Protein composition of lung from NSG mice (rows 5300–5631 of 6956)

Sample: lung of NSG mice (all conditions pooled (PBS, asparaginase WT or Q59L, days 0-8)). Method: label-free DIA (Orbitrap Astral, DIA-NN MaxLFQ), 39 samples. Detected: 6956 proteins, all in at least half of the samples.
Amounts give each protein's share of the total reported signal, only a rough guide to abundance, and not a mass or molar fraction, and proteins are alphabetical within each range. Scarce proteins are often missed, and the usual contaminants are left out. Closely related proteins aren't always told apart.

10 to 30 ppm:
- 9330159F19Rik [D3Z623]
- Abca7 [Q91V24]
- Abcb6 [Q9DC29]
- Abl2 [Q4JIM5]
- Accs [A2AIG8]
- Adcy4 [Q91WF3]
- Adissp [Q9D1K7]
- Aftph [Q80WT5]
- Ago3 [Q8CJF9]
- Alg8 [Q6P8H8]
- Als2cl [Q60I26]
- Amn1 [B8JKV0]
- Anapc13 [Q8R034]
- Angptl2 [Q9R045]
- Ankrd27 [Q3UMR0]
- Ap4s1 [Q9WVL1]
- Arap2 [Q8BZ05]
- Arfgef3 [Q3UGY8]
- Arhgap32 [Q811P8]
- Arl10 [Q9QXJ4]
- Arl6 [O88848]
- Arl6ip4 [Q9JM93]
- Atg2b [Q80XK6]
- Atp6v0a2 [P15920]
- Atp6v0d2 [Q80SY3]
- B3galt6 [Q91Z92]
- Babam2 [Q8K3W0]
- Bcl2 [P10417]
- Bin3 [Q9JI08]
- Birc2 [Q62210]
- Bloc1s5 [Q8R015]
- Bltp2 [Q5SYL3]
- Bms1 [Q6PGF5]
- Bop1 [P97452]
- C1qa [P98086]
- Camsap1 [A2AHC3]
- Camsap2 [Q8C1B1]
- Casp12 [O08736]
- Cbll1 [Q9JIY2]
- Ccdc186 [Q8C9S4]
- Ccdc25 [Q78PG9]
- Ccdc51 [Q3URS9]
- Ccdc88b [Q4QRL3]
- Ccm2 [Q8K2Y9]
- Ccm2l [Q8VCC6]
- Ccn2 [P29268]
- Cd300ld3 [Q6SJQ5]
- Cd48 [P18181]
- Cdh2 [P15116]
- Cds1 [P98191]
- Celf1 [P28659]
- Cfap36 [Q8C6E0]
- Chd1 [P40201]
- Chd8 [Q09XV5]
- Chtop [Q9CY57]
- Chuk [Q60680]
- Ciao2a [Q9DCL2]
- Clec1a [Q8BWY2]
- Clmn [Q8C5W0]
- Clock [O08785]
- Cnot7 [Q60809]
- Commd8 [Q9CZG3]
- Cstdc4 [B2RV77]
- Cstf2t [Q8C7E9]
- Ctif [Q6PEE2]
- Cwc22 [Q8C5N3]
- Cyfip2 [Q5SQX6]
- Cyp4f17 [G3UW78]
- Cyp51a1 [Q8K0C4]
- Dach1 [Q9QYB2]
- Dagla [Q6WQJ1]
- Dcaf1 [Q80TR8]
- Dchs1 [E9PVD3]
- Dclk1 [Q9JLM8]
- Ddx41 [Q91VN6]
- Ddx55 [Q6ZPL9]
- Dgkd [E9PUQ8]
- Dhps [Q3TXU5]
- Dimt1 [Q9D0D4]
- Dlg3 [P70175]
- Dnajb5 [O89114]
- Dok3 [Q9QZK7]
- Dpf2 [Q61103]
- Dvl1 [P51141]
- Ears2 [Q9CXJ1]
- Edem3 [Q2HXL6]
- Efr3b [Q6ZQ18]
- Ehbp1 [Q69ZW3]
- Elp4 [Q9ER73]
- Emc3 [Q99KI3]
- Exosc3 [Q7TQK4]
- Exosc5 [Q9CRA8]
- Exosc6 [Q8BTW3]
- Extl3 [Q9WVL6]
- Fam171a1 [A2ATK9]
- Fam210b [Q9D8B6]
- Fam81a [Q3UXZ6]
- Fbln2 [P37889]
- Fbxo38 [Q8BMI0]
- Fbxo7 [Q3U7U3]
- Fcgr4 [A0A0B4J1G0]
- Fkbp8 [O35465]
- Flad1 [Q8R123]
- Foxp1 [P58462]
- Frmd6 [Q8C0V9]
- Fut8 [Q9WTS2]
- Fxn [O35943]
- Gabpa [Q00422]
- Gadd45gip1 [Q9CR59]
- Galnt4 [O08832]
- Gdpgp1 [Q3TLS3]
- Gfm2 [Q8R2Q4]
- Ggh [Q9Z0L8]
- Gnb5 [P62881]
- Gnptab [Q69ZN6]
- Golga1 [Q9CW79]
- Gpatch11 [Q3UFS4]
- Gpr107 [Q8BUV8]
- Gpx8 [Q9D7B7]
- Grb14 [Q9JLM9]
- Grb7 [Q03160]
- Gtf2e1 [Q9D0D5]
- Gtf2f2 [Q8R0A0]
- Gtpbp8 [Q9CY28]
- H2-DMb1 [P35737]
- H2-T3 [P14432]
- Hdac3 [O88895]
- Heph [Q9Z0Z4]
- Homer1 [Q9Z2Y3]
- Hpf1 [Q8CFE2]
- Hps6 [Q8BLY7]
- Hvcn1 [Q3U2S8]
- Hycc2 [Q8C729]
- Ids [Q08890]
- Idua [P48441]
- Ifi203 [O35368]
- Ift140 [E9PY46]
- Ift74 [Q8BKE9]
- Ints10 [Q8K2A7]
- Ints4 [Q8CIM8]
- Irs2 [P81122]
- Jmy [Q9QXM1]
- Kat7 [Q5SVQ0]
- Kcnab2 [P62482]
- Khdrbs3 [Q9R226]
- Kif16b [B1AVY7]
- Kirrel1 [Q80W68]
- Kng2 [Q6S9I3]
- Lama1 [P19137]
- Larp4 [Q8BWW4]
- Lats1 [Q8BYR2]
- Lmtk2 [Q3TYD6]
- Lrsam1 [Q80ZI6]
- Luc7l [Q9CYI4]
- Madd [Q80U28]
- Maged2 [Q9ER67]
- Man1c1 [Q6NXK9]
- Map2k7 [Q8CE90]
- Map3k4 [O08648]
- Mapre3 [Q6PER3]
- Max [P28574]
- Mcemp1 [Q9D8U6]
- Mcrs1 [Q99L90]
- Med12 [A2AGH6]
- Med23 [Q80YQ2]
- Meis1 [Q60954]
- Mettl16 [Q9CQG2]
- Mfsd5 [Q921Y4]
- Micu1 [Q8VCX5]
- Mideas [E9Q2I4]
- Mkln1 [O89050]
- Mrpl13 [Q9D1P0]
- Mrpl18 [Q9CQL5]
- Mrpl3 [Q99N95]
- Mrpl41 [Q9CQN7]
- Mrpl50 [Q8VDT9]
- Mrps2 [Q924T2]
- Mrps27 [Q8BK72]
- Mrps31 [Q61733]
- Mrps9 [Q9D7N3]
- Mtcl2 [E1U8D0]
- Mtss2 [Q6P9S0]
- Mtus1 [Q5HZI1]
- Mvb12a [Q78HU3]
- Myct1 [Q8R411]
- Naaladl2 [A0A0N4SUJ3]
- Natd1 [Q9DBW3]
- Ncbp3 [Q8BZR9]
- Ncoa7 [Q6DFV7]
- Ncor2 [Q9WU42]
- Ndufb1 [P0DN34]
- Necab1 [Q8BG18]
- Nelfa [Q8BG30]
- Nkap [Q9D0F4]
- Noc3l [Q8VI84]
- Notch2 [O35516]
- Nr2f2 [P43135]
- Nt5dc1 [Q8C5P5]
- Ophn1 [Q99J31]
- Ormdl1 [Q921I0]
- Osbpl10 [S4R1M9]
- Osbpl7 [A2A716]
- Padi4 [Q9Z183]
- Pan2 [Q8BGF7]
- Parn [Q8VDG3]
- Phip [Q8VDD9]
- Phyh [O35386]
- Pi4k2b [Q8CBQ5]
- Pikfyve [Q9Z1T6]
- Pkhd1l1 [Q80ZA4]
- Pla2g4c [Q64GA5]
- Plaat3 [Q8R3U1]
- Plcl2 [Q8K394]
- Plrg1 [Q922V4]
- Plxna2 [P70207]
- Pno1 [Q9CPS7]
- Pof1b [Q8K4L4]
- Polr1c [P52432]
- Pom121 [Q8K3Z9]
- Porcn [Q9JJJ7]
- Ppm1k [Q8BXN7]
- Ppp1r10 [Q80W00]
- Ppp1r13b [Q62415]
- Ppp1r37 [Q8BKR5]
- Ppp4r2 [Q0VGB7]
- Pptc7 [Q6NVE9]
- Prdm2 [A2A7B5]
- Prickle2 [Q80Y24]
- Prph [P15331]
- Prrc2b [Q7TPM1]
- Pus10 [Q9D3U0]
- Pwwp3a [Q6DID5]
- Q3TQI7 Splicing factor C9orf78 homolog
- Rab11fip3 [Q8CHD8]
- Rabac1 [Q9Z0S9]
- Rae1 [Q8C570]
- Rbm28 [Q8CGC6]
- Rbm47 [Q91WT8]
- Reep5 [Q60870]
- Rgl3 [Q3UYI5]
- Rhbdf1 [Q6PIX5]
- Ring1 [O35730]
- Riox2 [Q8CD15]
- Rmnd5a [Q80YQ8]
- Robo2 [Q7TPD3]
- Ror2 [Q9Z138]
- Rpap1 [Q80TE0]
- Rprd2 [Q6NXI6]
- Rps5 [P97461]
- Rrad [O88667]
- Rsph9 [Q9D9V4]
- S100a13 [P97352]
- Sec22a [Q8BH47]
- Sema3f [O88632]
- Sft2d2 [Q8VD57]
- Sfxn5 [Q925N0]
- Sgsm3 [Q8VCZ6]
- Sh2b1 [Q91ZM2]
- Sh3pxd2a [O89032]
- Shank2 [Q80Z38]
- Slc15a4 [Q91W98]
- Slc16a3 [P57787]
- Slc25a45 [Q8CFJ7]
- Slc35a2 [Q9R0M8]
- Slc35a3 [Q8R1T4]
- Slc35b2 [Q91ZN5]
- Slc39a10 [Q6P5F6]
- Slfn14 [V9GXG1]
- Slit3 [Q9WVB4]
- Smad6 [O35182]
- Smarcad1 [Q04692]
- Smarcal1 [Q8BJL0]
- Smarcd1 [Q61466]
- Snx25 [Q3ZT31]
- Spen [Q62504]
- Sphk1 [Q8CI15]
- Srek1 [Q8BZX4]
- Srpx2 [Q8R054]
- Ss18 [Q62280]
- Ssbp2 [Q9CYZ8]
- Stard3 [Q61542]
- Stard8 [Q8K031]
- Stk11 [Q9WTK7]
- Surf1 [P09925]
- Susd2 [Q9DBX3]
- Synrg [Q5SV85]
- Tbl1xr1 [Q8BHJ5]
- Tbx4 [P70325]
- Tcn2 [O88968]
- Tex2 [Q6ZPJ0]
- Tgfbr1 [Q64729]
- Thada [A8C756]
- Thap11 [Q9JJD0]
- Thoc7 [Q7TMY4]
- Tigar [Q8BZA9]
- Timmdc1 [Q8BUY5]
- Tjp3 [Q9QXY1]
- Tm7sf3 [Q9CRG1]
- Tmem120b [Q3TA38]
- Tmem222 [Q8BVA2]
- Tnc [Q80YX1]
- Tnfaip8 [Q921Z5]
- Toe1 [Q9D2E2]
- Tor1b [Q9ER41]
- Trio [Q0KL02]
- Trmt1 [Q3TX08]
- Tspan2 [Q922J6]
- Ttc28 [Q80XJ3]
- Ttc39b [Q8BYY4]
- Ttc5 [Q99LG4]
- Txndc11 [Q8K2W3]
- Ubap2 [Q91VX2]
- Ube3b [Q9ES34]
- Ubr3 [Q5U430]
- Urm1 [Q9D2P4]
- Ushbp1 [Q8R370]
- Usp32 [F8VPZ3]
- Usp54 [Q8BL06]
- Vma22 [Q8VE99]
- Vps37b [Q8R0J7]
- Vsig10 [D3YX43]
- Wdr5 [P61965]
- Wdsub1 [Q9D0I6]
- Wtip [Q7TQJ8]
- Xiap [Q60989]
- Xpnpep2 [B1AVD1]
- Yars2 [Q8BYL4]
- Ythdc1 [E9Q5K9]
- Zdhhc20 [Q5Y5T1]
- Zmiz2 [Q8CIE2]
- Zmym2 [Q9CU65]
- Znf598 [Q80YR4]